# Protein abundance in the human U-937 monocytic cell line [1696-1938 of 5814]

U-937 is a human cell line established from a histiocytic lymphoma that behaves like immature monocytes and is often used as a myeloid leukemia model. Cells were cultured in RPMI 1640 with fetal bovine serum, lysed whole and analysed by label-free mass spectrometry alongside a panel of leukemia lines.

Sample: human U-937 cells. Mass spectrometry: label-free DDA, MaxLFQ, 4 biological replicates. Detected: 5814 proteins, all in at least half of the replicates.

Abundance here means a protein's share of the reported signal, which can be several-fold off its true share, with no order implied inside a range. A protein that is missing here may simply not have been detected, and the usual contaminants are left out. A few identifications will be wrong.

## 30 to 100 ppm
AARS2
ABCB10
ACACA
ADA
ADGRE5
AHCYL1
AKAP17A
AKAP8
ALDH1B1
AP1G1
ARFGAP2
ARHGEF6
ARIH1
ARPC5L
ARRB1
ATAD2
ATL2
ATP2A3
ATP2B4
ATP5ME
ATP5MK
ATP5PF
ATP6V1H
BAZ1A
BCAS2
BIRC6
BMS1
C19orf53
CARHSP1
CARS2
CASP3
CCDC22
CDC40
CDK12
CEP170
CLASP1
CLPB
COMMD9
COPS5
COX17
CPSF7
CPT2
CSNK2A2
CSTF2
CSTF3
CTSS
CWC22
DDI2
DENND3
DFFA
DICER1
DLGAP5
DNAJC11
DNAJC3
DNPEP
DOHH
DOP1B
DPP7
DPYSL3
EDC3
EIF4A2
EML4
ERAP1
FAF1
FAM107B
FECH
FHL3
FHOD1
FNDC3B
GALK2
GAR1
GCLM
GIT2
GMEB2
GNL3L
GNS
GOLGA3
GOLGA8R
GPNMB
GPS1
GRHPR
GTF2F1
GTF3C1
HACD3
HECTD1
HMGCS1
HS1BP3
HSPA14
IMPA2
INTS3
ISG20L2
KEAP1
KIF2A
KIFC1
LACTB
LAMTOR5
LARP4B
LAS1L
LGALS3
LPCAT2
LSM14A
LSM4
MADD
MAGED2
MAP1S
MARCKSL1
MBD3
MCTS1
MGLL
MLKL
MORF4L1
MRPL37
MRPL46
MRPS22
MRPS9
MTHFD2
NAXE
NBEAL2
NDUFA4
NDUFA8
NDUFAB1
NDUFS2
NDUFS7
NEMF
NIBAN2
NOB1
NOC4L
NOP16
NPTN
NSUN5
NUCKS1
NUDCD3
NUFIP2
NUP54
NUP85
NXF1
OCIAD1
PBK
PCID2
PCK2
PDCD10
PDCD6
PDCL3
PDXDC1
PIK3AP1
PIK3CD
PIK3R1
PIN1
PLIN2
PML
POLD2
POLDIP2
POLR1G
POMP
PPP1R18
PPP2R1B
PPP3R1
PPP6C
PRCP
PRIM2
PRPS2
PRRC2A
PTPN1
PUS7
PWP1
RAB1B
RAB32
RAB6A
RANBP3
RBBP6
RBM15
RBM27
REEP5
RENBP
REPS1
REXO2
RFC5
RNASEH2A
RNF114
RPAP3
RPF2
RPL38
RTTN
SBDS
SCAF4
SCAF8
SCFD1
SCPEP1
SCYL1
SDF2L1
SDHB
SEC23A
SEPTIN9
SERF2
SFXN3
SLC25A12
SLC29A1
SLC7A5
SMARCE1
SMNDC1
SNRPF
SNTB1
SNX12
SNX27
SPAG9
SPG21
SPG7
STAU1
STK4
STXBP2
SUMF2
TAOK3
TBC1D15
TBC1D5
TBCD
TGFBR1
THOC3
THOC5
TIMM8A
TIMM9
TMED3
TMX2
TNFAIP8
TOMM34
TOMM5
TRRAP
TXNDC9
UBE3A
UQCRQ
URB1
USP15
UTP15
UTP18
UTP4
WAPL
WDHD1
WDR74
WDR77
XRCC1
YKT6
ZC3H11A
ZC3H14
ZW10